Title: Danio rerio ahsa1b, Activator of 90 kDa heat shock protein ATPase homolog 1 [Q7SXN3]

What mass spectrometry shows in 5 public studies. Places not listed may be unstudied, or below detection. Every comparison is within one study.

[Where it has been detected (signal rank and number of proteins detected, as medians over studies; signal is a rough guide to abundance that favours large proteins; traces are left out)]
PAC2 cells  rank 780 of 6400 (1 study)
sperm  rank 1500 of 4700 (1 study)
larva  rank 1800 of 6000 (1 study)
liver  rank 2700 of 5200 (1 study)
larval trunk  rank 3500 of 5700 (1 study)

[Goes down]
day 28 (late stationary phase) vs day 4 (early exponential phase) [zebrafish PAC2 embryonic cell line cultured cells]: 1.6-fold (n=3)